# Eukaryotic translation initiation factor 3 subunit M (EIF3M), Bos taurus

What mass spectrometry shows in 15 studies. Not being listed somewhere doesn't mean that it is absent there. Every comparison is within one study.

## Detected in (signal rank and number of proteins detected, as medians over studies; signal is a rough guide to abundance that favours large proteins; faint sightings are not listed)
- myoblasts [rank 200 of 4800 (1 study)]
- MDBK cells [rank 860 of 3100 (1 study)]
- blastocyst [rank 710 of 2200 (2 studies, 530 to 890)]
- granulosa cells [rank 990 of 4100 (1 study)]
- MDBK cells (Bos taurus with Caprine alphaherpesvirus 1) [rank 870 of 3100 (1 study)]
- submandibular gland [rank 920 of 3100 (1 study)]
- rumen epithelium [rank 1000 of 3000 (1 study)]
- sperm [rank 760 of 1400 (1 study)]
- peripheral blood lymphocytes [rank 1000 of 1900 (1 study)]
- kidney [rank 1800 of 5200 (1 study)]
- testis [rank 1700 of 4400 (1 study)]
- anterior pituitary [rank 1600 of 3800 (1 study)]
- arcuate nucleus [rank 2300 of 4300 (1 study)]

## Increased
- pools of 4 in vivo-developed embryos from Holstein donor cows; blastocyst vs 8-12 cell stage: 7.5-fold (n=4)

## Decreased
- corpus luteum of German Fleckvieh dairy cows; estrous cycle day 8-12 vs day 5-7: 1.9-fold (n=8)